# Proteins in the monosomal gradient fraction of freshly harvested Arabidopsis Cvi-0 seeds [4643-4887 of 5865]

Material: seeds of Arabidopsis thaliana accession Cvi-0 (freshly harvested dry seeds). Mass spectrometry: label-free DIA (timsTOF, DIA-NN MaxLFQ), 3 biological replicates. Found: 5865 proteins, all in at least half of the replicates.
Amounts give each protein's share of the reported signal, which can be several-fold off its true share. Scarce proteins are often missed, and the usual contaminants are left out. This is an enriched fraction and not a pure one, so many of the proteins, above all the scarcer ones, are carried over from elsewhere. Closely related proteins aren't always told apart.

4643. EMB86 – Alanine--tRNA ligase, chloroplastic/mitochondrial | 5.6 ppm, seen in 2 of 3, known location: plastid and chloroplast
4644. SNX2B – Sorting nexin 2B | 5.6 ppm, seen in 2 of 3, known location: cytoplasm and endosome membrane
4645. UMK3 – UMP-CMP kinase 3 | 5.6 ppm, known location: cytoplasm and nucleus
4646. MEMB12 – Membrin-12 | 5.6 ppm, seen in 2 of 3, known location: Golgi
4647. At3g55140 – Pectate lyase | 5.6 ppm, seen in 2 of 3
4648. At1g27750 – Nucleic acid binding protein | 5.6 ppm, seen in 2 of 3
4649. MJB21.9 – glucan endo-1,3-beta-D-glucosidase | 5.6 ppm, seen in 2 of 3
4650. LIG4 – DNA ligase 4 | 5.6 ppm, seen in 2 of 3, known location: nucleus
4651. DIT2-2 – Dicarboxylate transporter 2.2, chloroplastic | 5.6 ppm, seen in 2 of 3, known location: plastid and chloroplast
4652. At2g20330 – At2g20330/F11A3.12 | 5.6 ppm, seen in 2 of 3
4653. At3g15890 – PTI1-like tyrosine-protein kinase At3g15890 | 5.6 ppm, seen in 2 of 3
4654. GCR2 – LanC-like protein GCR2 | 5.6 ppm, seen in 2 of 3
4655. MO2 – Monooxygenase 2 | 5.6 ppm, seen in 2 of 3
4656. At1g06690 – Uncharacterized oxidoreductase At1g06690, chloroplastic | 5.5 ppm, seen in 2 of 3, known location: plastid and chloroplast
4657. PUB41 – U-box domain-containing protein 41 | 5.5 ppm
4658. EXO70G1 – Exocyst subunit Exo70 family protein | 5.5 ppm, seen in 2 of 3
4659. HVA22K – HVA22-like protein k | 5.5 ppm
4660. BASS2 – Sodium/pyruvate cotransporter BASS2, chloroplastic | 5.5 ppm, seen in 2 of 3, known location: membrane and plastid
4661. At1g19370 – F18O14.9 | 5.5 ppm, seen in 2 of 3
4662. DSK2B – Ubiquitin domain-containing protein DSK2b | 5.5 ppm, seen in 2 of 3, known location: nucleus and cytoplasm
4663. F24M12.140 – Altered inheritance of mitochondria protein | 5.5 ppm, seen in 2 of 3
4664. DEGP9 – Protease Do-like 9 | 5.5 ppm, seen in 2 of 3, known location: nucleus
4665. KEA3 – K(+) efflux antiporter 3, chloroplastic | 5.5 ppm, seen in 2 of 3, known location: plastid and chloroplast
4666. At3g24180 – Non-lysosomal glucosylceramidase | 5.5 ppm, seen in 2 of 3
4667. HO1 – Heme oxygenase 1, chloroplastic | 5.5 ppm, seen in 2 of 3, known location: plastid and chloroplast
4668. VIP2 – Probable NOT transcription complex subunit VIP2 | 5.5 ppm, seen in 2 of 3, known location: nucleus
4669. At1g55890 – Small ribosomal subunit protein mS78 (rPPR3a) | 5.5 ppm, seen in 2 of 3, known location: mitochondrion
4670. B'BETA – Serine/threonine protein phosphatase 2A 57 kDa regulatory subunit B' beta isoform | 5.5 ppm, seen in 2 of 3, known location: nucleus and cytoplasm
4671. At3g53390 – Transducin/WD40 repeat-like superfamily protein | 5.5 ppm, seen in 2 of 3
4672. RBGD1 – RNA-binding (RRM/RBD/RNP motifs) family protein | 5.5 ppm, seen in 2 of 3
4673. At1g02180 – Ferredoxin-like protein | 5.5 ppm, seen in 2 of 3
4674. TMK4 – Receptor-like kinase TMK4 | 5.5 ppm, seen in 2 of 3, known location: membrane
4675. PNC2 – Peroxisomal adenine nucleotide carrier 2 | 5.5 ppm, seen in 2 of 3, known location: peroxisome
4676. FOLD1 – Bifunctional protein FolD 1, mitochondrial | 5.4 ppm, seen in 2 of 3, known location: mitochondrion
4677. CTPA2 – Carboxyl-terminal-processing peptidase 2, chloroplastic | 5.4 ppm, seen in 2 of 3, known location: plastid and chloroplast
4678. At5g13200 – GEM-like protein 5 | 5.4 ppm
4679. MED27 – Mediator of RNA polymerase II transcription subunit 27 | 5.4 ppm, seen in 2 of 3, known location: nucleus
4680. AGD12 – ADP-ribosylation factor GTPase-activating protein AGD12 | 5.4 ppm, seen in 2 of 3, known location: Golgi and cell membrane
4681. CER26 – Protein ECERIFERUM 26 | 5.4 ppm, seen in 2 of 3, known location: cytoplasm and cytosol
4682. SDH2-1 – Succinate dehydrogenase [ubiquinone] iron-sulfur subunit 1, mitochondrial | 5.4 ppm, seen in 2 of 3, known location: mitochondrion
4683. RID2 – 18S rRNA (guanine-N(7))-methyltransferase RID2 | 5.4 ppm, seen in 2 of 3, known location: nucleus and nucleoplasm
4684. OFUT36 – O-fucosyltransferase 36 | 5.4 ppm, seen in 2 of 3, known location: membrane
4685. GUX3 – Putative UDP-glucuronate:xylan alpha-glucuronosyltransferase 3 | 5.4 ppm, seen in 2 of 3, known location: Golgi
4686. NADP-ME2 – NADP-dependent malic enzyme 2 | 5.4 ppm, seen in 2 of 3, known location: cytoplasm
4687. MJC20.4 – GTPase activator protein of Rab-like small GTPases-like protein | 5.4 ppm, seen in 2 of 3
4688. At4g06599 – Ubiquitin-like domain-containing CTD phosphatase | 5.4 ppm, seen in 2 of 3, known location: nucleus
4689. At1g64390 – Endoglucanase 6 | 5.4 ppm, seen in 2 of 3, known location: secreted
4690. At5g14790 – ARM repeat superfamily protein | 5.4 ppm, seen in 2 of 3
4691. BUB3.1 – Mitotic checkpoint protein BUB3.1 | 5.4 ppm, seen in 2 of 3, known location: nucleus and chromosome
4692. GFA2 – Chaperone protein dnaJ GFA2, mitochondrial | 5.4 ppm, seen in 2 of 3, known location: mitochondrion
4693. STL2 – Probable glycosyltransferase STELLO2 | 5.4 ppm, seen in 2 of 3, known location: Golgi
4694. DHDPS1 – 4-hydroxy-tetrahydrodipicolinate synthase 1, chloroplastic | 5.4 ppm, seen in 2 of 3, known location: plastid and chloroplast
4695. APC8 – Anaphase-promoting complex subunit 8 | 5.4 ppm, seen in 2 of 3, known location: nucleus
4696. At1g28540 – At1g28540 | 5.4 ppm, seen in 2 of 3
4697. LUL2 – Probable E3 ubiquitin-protein ligase LUL2 | 5.4 ppm, seen in 2 of 3
4698. NPC3 – Non-specific phospholipase C3 | 5.4 ppm, seen in 2 of 3
4699. IRX14 – Beta-1,4-xylosyltransferase IRX14 | 5.4 ppm, seen in 2 of 3, known location: Golgi
4700. PAP27 – Probable inactive purple acid phosphatase 27 | 5.4 ppm, seen in 2 of 3, known location: secreted
4701. XRCC4 – DNA repair protein XRCC4 | 5.4 ppm, seen in 2 of 3, known location: nucleus
4702. SCPL11 – Serine carboxypeptidase-like 11 | 5.4 ppm, seen in 2 of 3, known location: secreted
4703. MUG7 – F10A16.15 protein | 5.4 ppm, seen in 2 of 3
4704. CYP71B3 – Cytochrome P450 71B3 | 5.4 ppm, seen in 2 of 3, known location: membrane
4705. At1g04680 – Probable pectate lyase 1 | 5.3 ppm, seen in 2 of 3
4706. MUG13.24 – DNA repair REX1-B protein | 5.3 ppm, seen in 2 of 3
4707. NPC1 – Non-specific phospholipase C1 | 5.3 ppm, seen in 2 of 3, known location: secreted
4708. CRYD – Cryptochrome DASH, chloroplastic/mitochondrial | 5.3 ppm, seen in 2 of 3, known location: plastid and chloroplast
4709. At3g45620 – Transducin/WD40 repeat-like superfamily protein | 5.3 ppm, seen in 2 of 3
4710. AKR2B – Ankyrin repeat domain-containing protein 2B | 5.3 ppm, seen in 2 of 3, known location: cytoplasm and nucleus
4711. At4g26790 – GDSL esterase/lipase At4g26790 | 5.3 ppm, seen in 2 of 3, known location: secreted
4712. GLP1 – Germin-like protein subfamily 3 member 1 | 5.3 ppm, seen in 2 of 3, known location: secreted and extracellular space
4713. F24G16.250 – Nucleic acid-binding, OB-fold-like protein | 5.3 ppm, seen in 2 of 3
4714. OFUT5 – O-fucosyltransferase 5 | 5.3 ppm, seen in 2 of 3, known location: membrane
4715. ATJ6 – Chaperone protein dnaJ 6 | 5.3 ppm, seen in 2 of 3, known location: nucleus
4716. KIN14B – Kinesin-like protein KIN-14B | 5.3 ppm, seen in 2 of 3, known location: cell membrane
4717. RRP45B – Exosome complex component RRP45B | 5.3 ppm, seen in 2 of 3, known location: cytoplasm and nucleus
4718. MSSP2 – Monosaccharide-sensing protein 2 | 5.3 ppm, seen in 2 of 3, known location: vacuole
4719. KPHMT1 – 3-methyl-2-oxobutanoate hydroxymethyltransferase 1, mitochondrial | 5.3 ppm, seen in 2 of 3, known location: mitochondrion
4720. NRPE7 – DNA-directed RNA polymerase V subunit 7 | 5.3 ppm, seen in 2 of 3, known location: nucleus
4721. PER42 – Peroxidase 42 | 5.3 ppm, seen in 2 of 3, known location: secreted
4722. RPI2 – Probable ribose-5-phosphate isomerase 2 | 5.3 ppm, seen in 2 of 3, known location: cytoplasm
4723. At2g45640 – Histone deacetylase complex subunit SAP18 | 5.3 ppm, seen in 2 of 3
4724. GFAT1 – Glutamine--fructose-6-phosphate aminotransferase [isomerizing] 1 | 5.3 ppm, seen in 2 of 3
4725. At5g04070 – At5g04070 | 5.3 ppm, seen in 2 of 3
4726. At5g59250 – D-xylose-proton symporter-like 3, chloroplastic | 5.2 ppm, seen in 2 of 3, known location: plastid and chloroplast
4727. AITR5 – von willebrand factor A domain protein | 5.2 ppm, seen in 2 of 3
4728. G3BP-LIKE – Nuclear transport factor 2 (NTF2) family protein with RNA binding (RRM-RBD-RNP motifs) domain-containing protein | 5.2 ppm, seen in 2 of 3
4729. TIC – Protein TIME FOR COFFEE | 5.2 ppm, seen in 2 of 3, known location: nucleus
4730. DJ1E – DJ-1 protein homolog E | 5.2 ppm, seen in 2 of 3
4731. STR11 – Rhodanese-like domain-containing protein 11, chloroplastic | 5.2 ppm, seen in 2 of 3, known location: plastid and chloroplast
4732. CERK1 – Chitin elicitor receptor kinase 1 | 5.2 ppm, seen in 2 of 3, known location: cell membrane
4733. FKBP53 – Peptidyl-prolyl cis-trans isomerase FKBP53 | 5.2 ppm, seen in 2 of 3, known location: nucleus
4734. APC2 – Anaphase-promoting complex subunit 2 | 5.2 ppm, seen in 2 of 3, known location: nucleus
4735. ATP6-2 – ATP synthase subunit a-2 | 5.2 ppm, seen in 2 of 3, known location: mitochondrion
4736. RH5 – DEAD-box ATP-dependent RNA helicase 5 | 5.2 ppm, seen in 2 of 3, known location: nucleus and nucleolus
4737. At3g26990 – At3g26990 | 5.2 ppm, seen in 2 of 3
4738. UBP26 – Ubiquitin carboxyl-terminal hydrolase 26 | 5.2 ppm, seen in 2 of 3, known location: nucleus
4739. MOS1 – Protein MODIFIER OF SNC1 1 | 5.2 ppm
4740. CALS3 – Callose synthase 3 | 5.2 ppm, seen in 2 of 3, known location: cell membrane
4741. DAPB2 – 4-hydroxy-tetrahydrodipicolinate reductase 2, chloroplastic | 5.2 ppm, known location: plastid and chloroplast
4742. CYP81D8 – Cytochrome P450, family 81, subfamily D, polypeptide 8 | 5.2 ppm
4743. F3A4.130 – At3g50050 | 5.2 ppm, seen in 2 of 3
4744. At4g28740 – LOW PSII ACCUMULATION-like protein | 5.2 ppm, seen in 2 of 3
4745. LPAT1 – 1-acyl-sn-glycerol-3-phosphate acyltransferase LPAT1, chloroplastic | 5.2 ppm, seen in 2 of 3, known location: plastid and chloroplast
4746. At3g46920 – Kinase superfamily with octicosapeptide/Phox/Bem1p domain-containing protein | 5.2 ppm, seen in 2 of 3
4747. CP31B – RNA-binding protein CP31B, chloroplastic | 5.2 ppm, seen in 2 of 3, known location: plastid and chloroplast
4748. RSA1 – Protein SHORT ROOT IN SALT MEDIUM 1 | 5.2 ppm, seen in 2 of 3, known location: nucleus
4749. CYP705A5 – Cytochrome P450 705A5 | 5.2 ppm, seen in 2 of 3, known location: membrane
4750. PTP1 – Protein-tyrosine-phosphatase PTP1 | 5.2 ppm, seen in 2 of 3, known location: cytoplasm and cytosol
4751. PUMY – Pseudouridine-5'-phosphate glycosidase | 5.2 ppm, seen in 2 of 3, known location: peroxisome
4752. SHH2 – Protein SAWADEE HOMEODOMAIN HOMOLOG 2 | 5.2 ppm, seen in 2 of 3, known location: nucleus
4753. WEB1 – Protein WEAK CHLOROPLAST MOVEMENT UNDER BLUE LIGHT 1 | 5.2 ppm, seen in 2 of 3, known location: cytoplasm
4754. CDKC-1 – Cyclin-dependent kinase C-1 | 5.2 ppm, seen in 2 of 3
4755. RH20 – DEAD-box ATP-dependent RNA helicase 20 | 5.2 ppm, seen in 2 of 3, known location: nucleus
4756. I-2 – Protein phosphatase inhibitor 2 | 5.2 ppm, seen in 2 of 3, known location: nucleus and cytoplasm
4757. U2AF65B – Splicing factor U2af large subunit B | 5.2 ppm, seen in 2 of 3, known location: nucleus
4758. LST8-1 – Target of rapamycin complex subunit LST8-1 | 5.2 ppm, seen in 2 of 3, known location: endosome
4759. OFUT38 – O-fucosyltransferase 38 | 5.2 ppm, seen in 2 of 3, known location: membrane
4760. GAMMACA3 – Gamma carbonic anhydrase 3, mitochondrial | 5.1 ppm, seen in 2 of 3, known location: mitochondrion
4761. At2g18630 – UPF0496 protein At2g18630 | 5.1 ppm, seen in 2 of 3, known location: membrane
4762. At1g20050 – Probable 3-beta-hydroxysteroid-Delta(8),Delta(7)-isomerase | 5.1 ppm, seen in 2 of 3, known location: endoplasmic reticulum
4763. FLAP1 – FLUCTUATING-LIGHT-ACCLIMATION protein 1, chloroplastic | 5.1 ppm, seen in 2 of 3, known location: plastid and chloroplast
4764. HAKAI – E3 ubiquitin-protein ligase HAKAI homolog | 5.1 ppm, seen in 2 of 3, known location: nucleus and nucleoplasm
4765. At3g12350 – F-box protein At3g12350 | 5.1 ppm, seen in 2 of 3
4766. At1g11480 – At1g11480/T23J18_15 | 5.1 ppm, seen in 2 of 3
4767. HPGT2 – Hydroxyproline O-galactosyltransferase HPGT2 | 5.1 ppm, known location: Golgi
4768. PFK6 – ATP-dependent 6-phosphofructokinase 6 | 5.1 ppm, seen in 2 of 3, known location: cytoplasm
4769. dVPE – Vacuolar-processing enzyme delta-isozyme | 5.1 ppm, seen in 2 of 3, known location: secreted and extracellular space
4770. FTSH10 – ATP-dependent zinc metalloprotease FTSH 10, mitochondrial | 5.1 ppm, seen in 2 of 3, known location: mitochondrion
4771. SWC4 – SWR1-complex protein 4 | 5.1 ppm, seen in 2 of 3, known location: nucleus
4772. APP2 – Aminopeptidase P2 | 5.1 ppm, seen in 2 of 3, known location: plastid and chloroplast
4773. PVA21 – Vesicle-associated protein 2-1 | 5.1 ppm, seen in 2 of 3, known location: endoplasmic reticulum
4774. ASA1 – Anthranilate synthase alpha subunit 1, chloroplastic | 5.1 ppm, seen in 2 of 3, known location: plastid and chloroplast
4775. TOM1 – Tobamovirus multiplication protein 1 | 5.1 ppm, seen in 2 of 3, known location: vacuole
4776. At5g48340 – Uncharacterized protein At5g48340 | 5.1 ppm, seen in 2 of 3
4777. PLA1 – Phospholipase A I | 5.1 ppm, seen in 2 of 3, known location: plastid and chloroplast
4778. At1g09290 – Uncharacterized protein At1g09290 | 5.1 ppm, seen in 2 of 3
4779. APUM3/APUM2/APUM1 – Pumilio homolog 3 | 5.1 ppm, seen in 2 of 3, known location: cytoplasm
4780. B3GALT7 – Beta-1,3-galactosyltransferase 7 | 5.1 ppm, seen in 2 of 3, known location: Golgi
4781. At1g28150 – UPF0426 protein At1g28150, chloroplastic | 5 ppm, seen in 2 of 3, known location: plastid and chloroplast
4782. OFUT14 – O-fucosyltransferase 14 | 5 ppm, seen in 2 of 3, known location: membrane
4783. At3g58640 – non-specific serine/threonine protein kinase | 5 ppm, seen in 2 of 3
4784. HST – Homogentisate solanesyltransferase, chloroplastic | 5 ppm, seen in 2 of 3, known location: plastid and chloroplast
4785. JMJ14 – Lysine-specific demethylase JMJ14 | 5 ppm, seen in 2 of 3, known location: nucleus and nucleoplasm
4786. UGT91C1 – UDP-glycosyltransferase 91C1 | 5 ppm, seen in 2 of 3
4787. At1g08570 – Thioredoxin-like 1-1, chloroplastic | 5 ppm, seen in 2 of 3, known location: plastid and chloroplast
4788. CABIN1 – Calcineurin-binding protein 1 | 5 ppm, seen in 2 of 3, known location: nucleus
4789. VPS41 – Vacuolar protein sorting-associated protein 41 homolog | 5 ppm, seen in 2 of 3
4790. At1g19450/At1g75220 – Sugar transporter ERD6-like 4 | 5 ppm, seen in 2 of 3, known location: membrane
4791. ARC5 – Dynamin-like protein ARC5 | 5 ppm, seen in 2 of 3, known location: cytoplasm and plastid
4792. At3g02650 – Small ribosomal subunit protein mS80 (rPPR6) | 5 ppm, seen in 2 of 3, known location: mitochondrion
4793. DTX12 – Protein DETOXIFICATION 12 | 5 ppm, seen in 2 of 3, known location: membrane
4794. NRPD2 – DNA-directed RNA polymerases IV and V subunit 2 | 5 ppm, seen in 2 of 3, known location: nucleus
4795. THO5B – THO complex subunit 5B | 5 ppm, seen in 2 of 3, known location: nucleus
4796. At2g44970 – Alpha/beta-Hydrolases superfamily protein | 5 ppm
4797. PGR – Protein PGR | 5 ppm, seen in 2 of 3, known location: cell membrane
4798. ELP5 – Elongator complex protein 5 | 5 ppm, seen in 2 of 3, known location: nucleus and cytoplasm
4799. FIS1A – Mitochondrial fission 1 protein A | 5 ppm, seen in 2 of 3, known location: mitochondrion and peroxisome
4800. At4g04940 – Putative WD-repeat membrane protein | 5 ppm, seen in 2 of 3
4801. UKL4 – Uridine kinase-like protein 4 | 5 ppm, seen in 2 of 3
4802. MPC1 – Mitochondrial pyruvate carrier 1 | 5 ppm, seen in 2 of 3, known location: mitochondrion
4803. At5g27990 – At5g27990 | 4.9 ppm
4804. EPSIN1 – Clathrin interactor EPSIN 1 | 4.9 ppm, seen in 2 of 3, known location: Golgi and prevacuolar compartment
4805. At1g65030 – At1g65030 | 4.9 ppm, seen in 2 of 3
4806. CSD1 – Superoxide dismutase [Cu-Zn] 1 | 4.9 ppm, seen in 2 of 3, known location: cytoplasm and cytosol
4807. At4g18930 – Cyclic phosphodiesterase | 4.9 ppm, seen in 2 of 3, known location: cytoplasm
4808. At1g23070 – Protein LAZ1 homolog 2 | 4.9 ppm, seen in 2 of 3, known location: membrane
4809. RD29A – Low-temperature-induced 78 kDa protein | 4.9 ppm, seen in 2 of 3, known location: cytoplasm
4810. F28O9.190 – AT3G57340 protein | 4.9 ppm, seen in 2 of 3
4811. ATTI1 – Defensin-like protein 195 | 4.9 ppm, seen in 2 of 3, known location: secreted
4812. At3g02710 – ARM repeat superfamily protein | 4.9 ppm, seen in 2 of 3
4813. At5g22620 – Probable 2-carboxy-D-arabinitol-1-phosphatase | 4.9 ppm, seen in 2 of 3, known location: plastid and chloroplast
4814. PCN – WD repeat-containing protein PCN | 4.9 ppm, seen in 2 of 3, known location: nucleus
4815. HUB2 – E3 ubiquitin-protein ligase BRE1-like 2 | 4.9 ppm, seen in 2 of 3, known location: nucleus
4816. MEE50 – ARM repeat superfamily protein | 4.9 ppm, seen in 2 of 3
4817. TBL12 – Protein trichome birefringence-like 12 | 4.9 ppm, seen in 2 of 3, known location: membrane
4818. GOLS2 – Galactinol synthase 2 | 4.9 ppm, seen in 2 of 3, known location: cytoplasm
4819. COIL – Coilin | 4.9 ppm, seen in 2 of 3, known location: nucleus and cajal body
4820. ADS2 – Delta-9 acyl-lipid desaturase 2 | 4.9 ppm, seen in 2 of 3, known location: endoplasmic reticulum
4821. RID1 – Pre-mRNA-splicing factor ATP-dependent RNA helicase DEAH10 | 4.9 ppm, seen in 2 of 3, known location: nucleus and nucleolus
4822. At2g03430 – Ankyrin repeat family protein | 4.9 ppm, seen in 2 of 3
4823. LFR – Armadillo repeat-containing protein LFR | 4.9 ppm, seen in 2 of 3, known location: nucleus
4824. GAUT4 – Probable galacturonosyltransferase 4 | 4.9 ppm, seen in 2 of 3, known location: Golgi
4825. FMOGS-OX5 – Flavin-containing monooxygenase FMO GS-OX5 | 4.9 ppm, seen in 2 of 3
4826. At1g03900 – Uncharacterized protein At1g03900 | 4.9 ppm, seen in 2 of 3
4827. CYP26-2 – Peptidyl-prolyl cis-trans isomerase CYP26-2, chloroplastic | 4.9 ppm, seen in 2 of 3, known location: plastid and chloroplast
4828. MRS2-11 – Magnesium transporter MRS2-11, chloroplastic | 4.9 ppm, seen in 2 of 3, known location: plastid and chloroplast
4829. BGLU46 – Beta-glucosidase 46 | 4.9 ppm, seen in 2 of 3
4830. INVE – Alkaline/neutral invertase E, chloroplastic | 4.9 ppm, seen in 2 of 3, known location: plastid and chloroplast
4831. At2g39270 – Probable adenylate kinase 6, chloroplastic | 4.9 ppm, seen in 2 of 3, known location: plastid and chloroplast
4832. At3g07660 – Flocculation protein (DUF1296) | 4.8 ppm, seen in 2 of 3
4833. MRN17.5 – ARM repeat superfamily protein | 4.8 ppm, seen in 2 of 3
4834. At3g18230 – At3g18230 | 4.8 ppm
4835. SRF7 – Protein STRUBBELIG-RECEPTOR FAMILY 7 | 4.8 ppm, seen in 2 of 3, known location: membrane
4836. AP1M1 – AP-1 complex subunit mu-1 | 4.8 ppm, seen in 2 of 3, known location: Golgi and cytoplasmic vesicle
4837. UGT71B7 – UDP-glycosyltransferase 71B7 | 4.8 ppm, seen in 2 of 3
4838. CIB22 – NADH dehydrogenase [ubiquinone] 1 beta subcomplex subunit 9 | 4.8 ppm, seen in 2 of 3, known location: mitochondrion
4839. CTPS3 – CTP synthase | 4.8 ppm, seen in 2 of 3
4840. At5g03700 – PAN domain-containing protein At5g03700 | 4.8 ppm, seen in 2 of 3, known location: membrane
4841. At4g12980 – Cytochrome b561 and DOMON domain-containing protein At4g12980 | 4.8 ppm, seen in 2 of 3, known location: membrane
4842. At3g58180 – Deoxyhypusine hydroxylase | 4.8 ppm, seen in 2 of 3
4843. At2g34355 – At2g34355 | 4.8 ppm, seen in 2 of 3
4844. FC2 – Ferrochelatase-2, chloroplastic | 4.8 ppm, seen in 2 of 3, known location: plastid and chloroplast
4845. At5g49580 – Chaperone DnaJ-domain superfamily protein | 4.8 ppm, seen in 2 of 3
4846. At2g36290 – Alpha/beta-Hydrolases superfamily protein | 4.8 ppm, seen in 2 of 3
4847. F18B3.70 – Esterase/lipase/thioesterase family protein | 4.8 ppm, seen in 2 of 3
4848. PAP18 – Purple acid phosphatase 18 | 4.8 ppm, seen in 2 of 3, known location: secreted
4849. ANTR5 – Probable anion transporter 5 | 4.8 ppm, seen in 2 of 3, known location: Golgi
4850. CHR11 – ISWI chromatin-remodeling complex ATPase CHR11 | 4.8 ppm, seen in 2 of 3, known location: nucleus
4851. At5g26760 – Putative RNA polymerase II subunit B1 CTD phosphatase RPAP2 homolog | 4.8 ppm, seen in 2 of 3, known location: nucleus
4852. SQD1 – UDP-sulfoquinovose synthase, chloroplastic | 4.8 ppm, seen in 2 of 3, known location: plastid and chloroplast
4853. ZHD9 – Zinc-finger homeodomain protein 9 | 4.8 ppm, seen in 2 of 3, known location: nucleus
4854. GET3C – ATPase GET3C | 4.8 ppm, seen in 2 of 3, known location: mitochondrion
4855. At1g30570 – Probable receptor-like protein kinase At1g30570 | 4.7 ppm, seen in 2 of 3, known location: cell membrane
4856. At1g53900 – Translation initiation factor eIF2B subunit alpha | 4.7 ppm, seen in 2 of 3
4857. LPA1 – Protein LOW PSII ACCUMULATION 1, chloroplastic | 4.7 ppm, known location: plastid and chloroplast
4858. ERF113 – Ethylene-responsive transcription factor ERF113 | 4.7 ppm, seen in 2 of 3, known location: nucleus
4859. TBL35 – Protein trichome birefringence-like 35 | 4.7 ppm, seen in 2 of 3, known location: membrane
4860. MTERF30 – At1g61980 | 4.7 ppm, seen in 2 of 3
4861. CSLG3 – Cellulose synthase-like protein G3 | 4.7 ppm, seen in 2 of 3, known location: Golgi
4862. PPC3-1.2 – Probable protein phosphatase 2C 20 | 4.7 ppm, seen in 2 of 3
4863. PRMT13 – Probable histone-arginine methyltransferase 1.3 | 4.7 ppm, seen in 2 of 3, known location: nucleus and cytoplasm
4864. S2P – Membrane-bound transcription factor site-2 protease homolog | 4.7 ppm, seen in 2 of 3, known location: Golgi
4865. At2g03505 – At2g03505 | 4.7 ppm, seen in 2 of 3
4866. At3g50520 – Phosphoglycerate mutase-like protein 4 | 4.7 ppm, seen in 2 of 3
4867. FTSH3 – ATP-dependent zinc metalloprotease FTSH 3, mitochondrial | 4.7 ppm, seen in 2 of 3, known location: mitochondrion
4868. At5g01390 – DNAJ heat shock family protein | 4.7 ppm, seen in 2 of 3
4869. PME53 – Probable pectinesterase 53 | 4.7 ppm, seen in 2 of 3, known location: secreted and cell wall
4870. At2g31440 – Gamma-secretase subunit APH1-like | 4.7 ppm, seen in 2 of 3, known location: membrane
4871. At1g10580 – Pre-mRNA-processing factor 17 | 4.7 ppm, seen in 2 of 3
4872. FTSHI4 – Probable inactive ATP-dependent zinc metalloprotease FTSHI 4, chloroplastic | 4.7 ppm, seen in 2 of 3, known location: plastid and chloroplast
4873. RH32 – DEAD-box ATP-dependent RNA helicase 32 | 4.7 ppm, seen in 2 of 3
4874. At1g78690 – N-acylphosphatidylethanolamine synthase | 4.7 ppm, seen in 2 of 3, known location: cell membrane
4875. PLDZETA1 – Phospholipase D zeta 1 | 4.7 ppm, seen in 2 of 3, known location: cytoplasmic vesicle
4876. NUP62 – Nuclear pore complex protein NUP62 | 4.7 ppm, seen in 2 of 3, known location: nucleus and nuclear pore complex
4877. T16K5.230 – Glycosyl hydrolase family protein 43 | 4.7 ppm, seen in 2 of 3
4878. At5g04060 – Probable methyltransferase PMT7 | 4.7 ppm, seen in 2 of 3, known location: Golgi
4879. FC1 – Ferrochelatase-1, chloroplastic/mitochondrial | 4.7 ppm, seen in 2 of 3, known location: plastid and chloroplast
4880. RBP47B' – Polyadenylate-binding protein RBP47B' | 4.7 ppm, seen in 2 of 3, known location: nucleus and cytoplasmic granule
4881. At3g23540 – Alpha/beta-Hydrolases superfamily protein | 4.7 ppm, seen in 2 of 3
4882. XRN3 – 5'-3' exoribonuclease 3 | 4.6 ppm, seen in 2 of 3, known location: nucleus
4883. At2g46230 – At2g46230/T3F17.12 | 4.6 ppm
4884. At1g10850 – Leucine-rich repeat protein kinase family protein | 4.6 ppm, seen in 2 of 3
4885. At1g64385 – At1g64385 | 4.6 ppm, seen in 2 of 3
4886. SCYL2B – SCY1-like protein 2 B | 4.6 ppm, seen in 2 of 3, known location: Golgi and prevacuolar compartment membrane
4887. TPL – Protein TOPLESS | 4.6 ppm, seen in 2 of 3, known location: nucleus